## NOTCH2 – Neurogenic locus notch homolog protein 2 in Homo sapiens [Q04721] (entries 1 to 271 of 542)

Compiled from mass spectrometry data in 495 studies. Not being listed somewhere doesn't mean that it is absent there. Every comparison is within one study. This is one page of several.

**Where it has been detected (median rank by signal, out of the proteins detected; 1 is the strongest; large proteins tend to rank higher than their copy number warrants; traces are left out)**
  JJN-3 cells — #190 of 8400 (1 study)
  foreskin fibroblasts — #450 of 7200 (1 study)
  1BR3-hTERT cells — #640 of 7400 (1 study)
  mesangial cells — #790 of 6800 (1 study)
  MelJuSo cells — #900 of 6700 (1 study)
  renal proximal tubular epithelial cells — #1000 of 7500 (1 study)
  D283 Med cells — #1200 of 9600 (1 study)
  1321N1 cells — #1200 of 11000 (1 study)
  renal proximal tubular epithelial cells (Homo sapiens with BK polyomavirus) — #1000 of 7500 (1 study)
  blood serum — #260 of 450 (1 study)
  kidney organoids — #740 of 3500 (1 study)
  HFFF2 cells — #1100 of 6700 (1 study)
  ARPE-19 cells — #1300 of 8300 (1 study)
  urothelial cells (Homo sapiens with BK polyomavirus) — #1300 of 7500 (1 study)
  retinal pigment epithelium — #1300 of 7100 (1 study)
  urothelial cells — #1300 of 7500 (1 study)
  KM12 cells — #1300 of 6700 (1 study)
  blood plasma — #440 of 750 (2 studies, 310 to 580)
  SGBS preadipocytes — #830 of 2600 (1 study)
  cerebrospinal fluid — #510 of 990 (6 studies, 260 to 800)
  HLE-B3 cells — #1100 of 4600 (1 study)
  fibroblasts (Homo sapiens with Murine respirovirus) — #1400 of 7300 (1 study)
  HFFF-TERT fibroblasts (Homo sapiens with Human betaherpesvirus 5) — #1400 of 6200 (1 study)
  synovial fibroblasts — #1100 of 4100 (2 studies, 910 to 1300)
  MRC-5 cells — #1300 of 5900 (1 study)
  valve interstitial cells — #1500 of 7600 (1 study)
  BJ-5ta cells — #1400 of 6400 (1 study)
  mesenchymal stem cells — #1500 of 6900 (2 studies, 750 to 2200)
  MRC-5 cells (Homo sapiens with Simian adenovirus Y25 with Severe acute respiratory syndrome coronavirus 2) — #1400 of 5900 (1 study)
  cultured adipocytes — #1400 of 6000 (1 study)
  BT-20 cells — #1700 of 8100 (1 study)
  HFFF-TERT fibroblasts (Homo sapiens with human cytomegalovirus) — #1400 of 5800 (1 study)
  LX-2 cells — #1700 of 7300 (2 studies, 900 to 2500)
  fibroblasts — #1700 of 6800 (5 studies, 1500 to 3100)
  hTERT RPE-1 cells — #1700 of 7100 (3 studies, 1300 to 1900)
  bone marrow mesenchymal stromal cells — #1400 of 4800 (2 studies, 1400 to 1500)
  dermal fibroblasts — #1500 of 5000 (9 studies, middle half 1400 to 1600)
  SK-MEL-28 cells — #2200 of 11000 (1 study)
  choroid plexus organoids — #1700 of 6300 (1 study)
  U-87 MG cells — #1900 of 7400 (3 studies, 1800 to 4100)
  LM2 cells — #1900 of 7400 (1 study)
  kidney tubular epithelial cells — #2100 of 9200 (1 study)
  bronchoalveolar lavage fluid — #990 of 2000 (1 study)
  AC16 cells (Homo sapiens with Severe acute respiratory syndrome coronavirus 2) — #1500 of 4400 (1 study)
  NCI-H929 cells — #2100 of 8500 (1 study)
  embryoid bodies — #2000 of 7200 (1 study)
  iPSC-derived retinal pigment epithelium — #2000 of 7600 (1 study)
  midbrain organoids — #1900 of 6300 (1 study)
  OCI-Ly1 cells — #2100 of 7900 (1 study)
  osteoblasts — #2000 of 7100 (1 study)
  MEL202 R625G-DEG cells — #2100 of 7900 (1 study)
  synovial membrane — #2000 of 7000 (1 study)
  K029A cells — #2000 of 6300 (1 study)
  HT-1080 cells — #2300 of 8500 (2 studies)
  gingival fibroblasts (Homo sapiens with Human alphaherpesvirus 1) — #1900 of 5200 (1 study)
  HFFF-TERT fibroblasts — #2100 of 6900 (2 studies, 1100 to 3200)
  HFFF-TERT fibroblasts (Homo sapiens with Vaccinia virus) — #2100 of 6900 (2 studies, 1300 to 3000)
  cholangiocytes — #2300 of 7500 (1 study)
  bone marrow stromal stem cells — #1600 of 3700 (1 study)
  RC-K8 cells — #2300 of 7800 (1 study)
  hepatic stellate cells — #2100 of 6400 (1 study)
  HMC3 cells — #2400 of 8100 (2 studies, 1400 to 3300)
  urine — #1000 of 1500 (3 studies, 420 to 1200)
  AC16 cells — #2100 of 6500 (2 studies, 1600 to 2600)
  proximal tubular epithelial cells — #2100 of 6400 (1 study)
  COR-L24 cells — #2500 of 8500 (1 study)
  hESC-derived organoids — #2300 of 7200 (1 study)
  granulosa cells — #2100 of 5700 (1 study)
  Flp-In T-REx 293 cells — #2500 of 8300 (1 study)
  SNU-423 cells — #2300 of 6600 (1 study)
  brown adipocytes — #1500 of 3100 (1 study)
  RPE1 cells — #2000 of 5100 (2 studies, 1600 to 2500)
  skin fibroblasts — #1800 of 3900 (8 studies, middle half 1200 to 2500)
  iPSC-derived podocytes — #1700 of 3400 (1 study)
  Ewing sarcoma cells — #2500 of 7300 (1 study)
  pericytes (Homo sapiens with Severe acute respiratory syndrome coronavirus 2) — #2300 of 6500 (1 study)
  SUM159PT cells — #2400 of 6800 (2 studies, 2100 to 2700)
  iPSC-derived myoblasts — #2200 of 5700 (1 study)
  SU.86.86 cells — #2600 of 7900 (1 study)
  HSMM-C3 cells — #1900 of 4100 (1 study)
  keratinocytes — #2100 of 4900 (1 study)
  EBC-1 cells — #2500 of 7100 (1 study)
  iPSC-derived astrocytes — #2500 of 6800 (4 studies, 1600 to 4400)
  meibomian gland carcinoma cells — #1800 of 3800 (1 study)
  pericytes (Homo sapiens with Human immunodeficiency virus 1 with Severe acute respiratory syndrome coronavirus 2) — #2400 of 6500 (1 study)
  bone marrow mesenchymal stem cells — #2300 of 5500 (2 studies, 2100 to 2500)
  Hs 578T cells — #2300 of 5600 (2 studies, 1900 to 2800)
  dental pulp stem cells — #2100 of 4400 (1 study)
  JHOC-5 cells — #2600 of 6900 (2 studies, 1700 to 3500)
  myoblasts — #1800 of 3400 (1 study)
  thoracic aorta — #2600 of 6800 (1 study)
  TIG-3 cells — #2600 of 6700 (1 study)
  A-498 cells — #2300 of 5300 (2 studies, 1700 to 2900)
  coronary artery smooth muscle cells — #2000 of 3800 (1 study)
  OCI-AML3 cells — #2100 of 4300 (1 study)
  BT-549 cells — #2700 of 7200 (2 studies, 2600 to 2800)
  trophectoderm stem cells — #1800 of 3000 (1 study)
  bone marrow mesenchymal progenitor cells — #1900 of 3500 (1 study)
  myoblasts (Homo sapiens with Zika virus) — #1900 of 3300 (1 study)
  KYSE-270 cells — #3000 of 8300 (1 study)
  MDA-MB-468 cells — #3400 of 11000 (1 study)
  cardiac fibroblasts — #1600 of 2400 (1 study)
  induced hepatocytes — #2500 of 5900 (1 study)
  UM-UC-3 cells — #1800 of 3100 (1 study)
  skin — #2400 of 5200 (3 studies, 2300 to 3100)
  OVCAR-8 cells — #2600 of 6000 (1 study)
  LP-1 cells — #3000 of 8100 (1 study)
  HEK293T cells (Homo sapiens with Severe acute respiratory syndrome coronavirus 2) — #2400 of 5200 (1 study)
  MCF7 cells — #2800 of 6900 (13 studies, middle half 2400 to 3600)
  SNU-387 cells — #2700 of 6300 (2 studies, 1200 to 4200)
  iPSC-derived cardiomyocytes — #3500 of 11000 (1 study)
  iPSC-derived astrocytes (Homo sapiens with JC polyomavirus) — #2900 of 7600 (1 study)
  N/TERT-1 keratinocytes — #2800 of 6900 (1 study)
  Panc 10.05 cells — #2500 of 5500 (1 study)
  Ishikawa cells — #2800 of 6800 (1 study)
  pericytes — #2800 of 6500 (1 study)
  A1847 cells — #2300 of 4400 (1 study)
  U2OS cells — #2900 of 7000 (10 studies, middle half 2100 to 4100)
  myotubes — #1700 of 2500 (1 study)
  prostate cancer organoids — #2900 of 7100 (1 study)
  SW1990 cells — #2900 of 7000 (1 study)
  U251 cells — #2600 of 5400 (3 studies, 1700 to 4100)
  WM239A cells — #3000 of 7200 (1 study)
  MDA-MB-231 cells — #2800 of 6400 (15 studies, middle half 2300 to 3300)
  HEK293 cells — #3000 of 7100 (25 studies, middle half 2500 to 4000)
  THP-1 macrophages (Homo sapiens with Vaccinia virus) — #3000 of 7200 (1 study)
  olfactory neuroepithelial cells — #1900 of 2900 (1 study)
  nasal mucosa — #2300 of 4000 (1 study)
  KBM-7 cells — #3100 of 7500 (1 study)
  glioblastoma cells — #3400 of 8700 (2 studies, 3200 to 3500)
  T47D cells — #3000 of 6900 (1 study)
  HEK293T cells — #3000 of 6700 (22 studies, middle half 2500 to 4100)
  temporal artery — #2400 of 4200 (1 study)
  SNU-C5 cells (Homo sapiens with Escherichia coli) — #3500 of 9100 (1 study)
  cancer-associated fibroblasts — #3000 of 6700 (2 studies, 1400 to 4600)
  HFF-1 cells — #2700 of 5400 (3 studies, 1900 to 3300)
  SCaBER cells — #2700 of 5400 (1 study)
  H4 cells — #2700 of 5100 (1 study)
  H441 cells — #3300 of 7700 (2 studies, 1900 to 4700)
  HFF-1 cells (Homo sapiens with Human betaherpesvirus 5) — #2700 of 5100 (1 study)
  SNU-C5 cells — #3400 of 8000 (1 study)
  OECM-1 cells — #3100 of 6700 (1 study)
  skeletal muscle myotubes — #2200 of 3300 (1 study)
  iPSC-derived midbrain progenitor cells — #3100 of 6700 (1 study)
  astrocytes (Homo sapiens with Human immunodeficiency virus 1 with Severe acute respiratory syndrome coronavirus 2) — #2900 of 5600 (1 study)
  astrocytes (Homo sapiens with Severe acute respiratory syndrome coronavirus 2) — #2900 of 5600 (1 study)
  AML cells — #3000 of 6200 (2 studies, 2700 to 3400)
  PANC-1 cells — #3400 of 7800 (3 studies, 2600 to 4100)
  VCaP cells — #3100 of 6300 (2 studies, 2800 to 3300)
  IMR-90 cells — #3400 of 7500 (1 study)
  articular chondrocytes — #3300 of 7200 (1 study)
  SK-MEL-2 cells — #3200 of 6600 (1 study)
  DKFZ-BT66 cells — #3000 of 5700 (1 study)
  astrocytes — #3000 of 5600 (1 study)
  iPSC-derived cardioids — #2700 of 4600 (1 study)
  aortic smooth muscle cells — #2900 of 5300 (1 study)
  Flp-In 293 cells — #3500 of 7700 (1 study)
  stem cell-derived cardiomyocyte aggregates — #2500 of 4000 (1 study)
  lentoid bodies — #3700 of 8700 (1 study)
  HK-2 cells (Homo sapiens with Severe acute respiratory syndrome coronavirus 2) — #2700 of 4300 (1 study)
  osteosarcoma cells — #3400 of 7100 (1 study)
  DAOY cells — #3100 of 5900 (2 studies, 2900 to 3300)
  SH-SY5Y cells — #3800 of 8900 (6 studies, 3100 to 6300)
  RPMI-8226 cells — #3200 of 6200 (2 studies, 2900 to 3500)
  fibroblasts (Homo sapiens with Human betaherpesvirus 5) — #3400 of 6900 (1 study)
  RH36 cells — #2700 of 4300 (1 study)
  cerebral organoids — #3400 of 6800 (5 studies, 2400 to 4200)
  SaOS-2 cells — #3500 of 7000 (1 study)
  SK-N-SH cells (Homo sapiens with Severe acute respiratory syndrome coronavirus 2) — #2800 of 4600 (1 study)
  pancreatic cancer cells — #3300 of 6300 (1 study)
  subcutaneous adipose tissue — #2900 of 4800 (2 studies, 2100 to 3700)
  T-REx-293 cells — #4000 of 8900 (1 study)
  293T cells — #3100 of 5400 (2 studies, 2100 to 4100)
  HCT116 cells — #3600 of 7000 (14 studies, middle half 3200 to 4100)
  A375 cells — #3500 of 6500 (6 studies, 3100 to 4400)
  THP-1 macrophages — #3200 of 5500 (3 studies, 3000 to 3600)
  HaCaT cells (Homo sapiens with Human alphaherpesvirus 1) — #3500 of 6600 (1 study)
  MCF7 and T47D cells — #3700 of 7400 (1 study)
  LGG275 astrocytoma cells — #3200 of 5300 (1 study)
  monocyte-derived mature dendritic cells — #2700 of 3800 (1 study)
  Huh7 cells — #3800 of 7600 (5 studies, 2900 to 4900)
  cancer cell lines — #3700 of 6900 (2 studies, 3300 to 4100)
  MEG-01 cells — #3800 of 7300 (2 studies, 3700 to 3800)
  MCF10A cells — #3800 of 7400 (3 studies, 3500 to 5700)
  U937 cells — #3500 of 6400 (3 studies, 1900 to 4000)
  melanoma cells — #3800 of 7400 (1 study)
  A431 cells — #4000 of 8000 (2 studies, 2500 to 5400)
  Jurkat cells — #4000 of 8100 (2 studies, 3000 to 5000)
  PC-3 cells — #3800 of 7500 (4 studies, 2700 to 4900)
  MFM223 and MDA-MB-231 cells — #3700 of 6900 (1 study)
  cultured cancer cells — #4100 of 8300 (1 study)
  OVCAR-3 cells — #4200 of 8700 (2 studies, 4000 to 4300)
  SW480 cells — #3700 of 6900 (5 studies, 2500 to 5700)
  bronchial epithelial cells — #3400 of 5500 (1 study)
  SCC13 cells — #3000 of 4400 (1 study)
  GAMG cells — #3900 of 7400 (1 study)
  luminal progenitor cells — #3500 of 5800 (1 study)
  H1299 cells — #4000 of 7500 (2 studies, 3500 to 4400)
  RCC4 cells — #3700 of 6300 (1 study)
  bronchial epithelial cells (Homo sapiens with Severe acute respiratory syndrome coronavirus 2) — #3400 of 5400 (1 study)
  KM12SM cells — #3800 of 6700 (1 study)
  bronchial epithelial cells (Homo sapiens with Severe acute respiratory syndrome-related coronavirus) — #3400 of 5400 (1 study)
  giant cell tumor of bone cells — #3900 of 7000 (1 study)
  OV231 cells — #4000 of 7200 (1 study)
  LPS141 cells — #3800 of 6600 (1 study)
  Hep3B2.1-7 cells — #3800 of 6600 (1 study)
  umbilical vein endothelial cells — #3800 of 6500 (1 study)
  MM.1S cells — #4100 of 7600 (2 studies, 3400 to 4900)
  PEO1 cells — #3700 of 6300 (1 study)
  RD cells — #4100 of 7700 (2 studies, 2800 to 5500)
  KM12C cells — #3900 of 6800 (1 study)
  NCI-H1568 cells — #4000 of 7200 (1 study)
  MIA PaCa-2 cells — #3800 of 6500 (4 studies, 3500 to 4600)
  tumor — #3800 of 6200 (1 study)
  DKFZ-BT40 cells — #3600 of 5600 (1 study)
  HFFF2 cells (Homo sapiens with Human betaherpesvirus 5) — #4000 of 6800 (1 study)
  organotypic epidermis — #3900 of 6700 (1 study)
  ovarian tumor — #4600 of 8900 (1 study)
  293T cells (Homo sapiens with Severe acute respiratory syndrome coronavirus 2) — #4200 of 7600 (1 study)
  T cells — #3500 of 5100 (1 study)
  ovarian clear cell carcinoma cells — #3800 of 6100 (1 study)
  A549 cells (Homo sapiens with Influenza A virus) — #4500 of 8600 (1 study)
  liver spheroids — #3800 of 5900 (1 study)
  liver sinusoidal endothelial cells — #4100 of 6800 (1 study)
  OE33 cells — #3700 of 5500 (1 study)
  cervical squamous cell carcinoma cells — #4000 of 6300 (1 study)
  low-grade serous ovarian carcinoma cell lines — #3700 of 5500 (1 study)
  U1 cells (Homo sapiens with Human immunodeficiency virus 1) — #4100 of 6400 (1 study)
  A549 cells — #4300 of 7400 (6 studies, 3200 to 5800)
  HaCaT cells — #4600 of 8100 (2 studies, 3300 to 5900)
  EA.hy926 cells — #4500 of 7900 (2 studies, 4500 to 4600)
  pleura — #3800 of 5500 (1 study)
  LS180 cells — #5400 of 11000 (1 study)
  HEK293 Flp-In cells — #4800 of 8400 (1 study)
  DLD-1 cells — #4900 of 8900 (3 studies, 2600 to 5300)
  LNCaP cells — #4900 of 8800 (1 study)
  OPM-2 cells — #4700 of 8100 (1 study)
  HAP1 cells — #4500 of 7200 (8 studies, middle half 3700 to 5000)
  gastric cancer cell lines — #4600 of 7500 (1 study)
  monocyte-derived macrophages — #4100 of 5900 (3 studies, 1200 to 4200)
  lymphoma cell lines — #5100 of 9100 (1 study)
  induced pluripotent stem cells — #4600 of 7500 (6 studies, 2400 to 5600)
  differentiated neural progenitor cells — #4100 of 5900 (1 study)
  glioma stem cells — #5000 of 8500 (2 studies, 4700 to 5200)
  MD55A3 cells — #4700 of 7700 (1 study)
  CD4+ T cells — #4800 of 7700 (2 studies, 4100 to 5500)
  metastatic pancreatic ductal adenocarcinoma tumor — #4600 of 7000 (1 study)
  RKO cells — #4700 of 7300 (3 studies, 2000 to 4900)
  THP-1 cells — #4700 of 7100 (1 study)
  Huh7 cells (Homo sapiens with Severe acute respiratory syndrome coronavirus 2) — #4900 of 7600 (1 study)
  iPSC-derived neural cells — #5200 of 8300 (1 study)
  PSN1 cells — #5400 of 8900 (1 study)
  breast — #5000 of 7300 (1 study)
  HepG2 cells — #5400 of 8500 (3 studies, 5400 to 5700)
  Calu-3 cells — #5100 of 7400 (1 study)
  mammary xenograft tumor (Homo sapiens with Mus musculus) — #5300 of 8100 (1 study)
  prostate cancer cells — #5900 of 9600 (1 study)
  HT-29 cells — #5500 of 8300 (4 studies, 2500 to 5900)
  embryonic stem cells — #5900 of 9300 (2 studies, 5200 to 6500)
  liver endothelial cells — #5600 of 8400 (1 study)
  brain endothelial cells — #5700 of 8500 (1 study)
  aortic endothelial cells — #5700 of 8600 (1 study)
  iPSC-derived macrophages — #6300 of 9100 (1 study)
  colorectal tumor — #6800 of 10000 (1 study)

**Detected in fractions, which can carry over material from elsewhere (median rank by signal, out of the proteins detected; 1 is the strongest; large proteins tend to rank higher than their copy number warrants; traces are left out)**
  HFFF-TERT fibroblasts, cell surface — #100 of 1900 (2 studies)
  pancreatic stellate cells, cell surface — #120 of 1800 (1 study)
  retinal pigment epithelium, mitochondria-enriched fraction — #190 of 4100 (1 study)
  T128 cells, cell surface — #190 of 2800 (1 study)
  HEK293T cells, lysosomes — #220 of 2700 (1 study)
  monocytes, cell surface — #100 of 500 (1 study)
  OVCAR-8 cells, cell surface — #200 of 1300 (1 study)